**Equus caballus Protein kinase C and casein kinase substrate in neurons 3 (PACSIN3)**

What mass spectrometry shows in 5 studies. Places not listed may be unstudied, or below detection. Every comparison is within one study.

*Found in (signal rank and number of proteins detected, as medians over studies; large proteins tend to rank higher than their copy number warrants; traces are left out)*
• right ventricle | no. 350 of 4600 (1 study)
• left atrium | no. 660 of 3100 (3 studies, 390 to 1200)
• left ventricle | no. 730 of 3600 (2 studies, 350 to 1100)
• right atrium | no. 880 of 3900 (2 studies, 490 to 1300)
• superficial digital flexor tendon | no. 1300 of 4600 (1 study)
• common digital extensor tendon | no. 1300 of 3800 (1 study)
• articular cartilage | no. 1200 of 3000 (1 study)
• deep digital flexor tendon | no. 1400 of 3900 (1 study)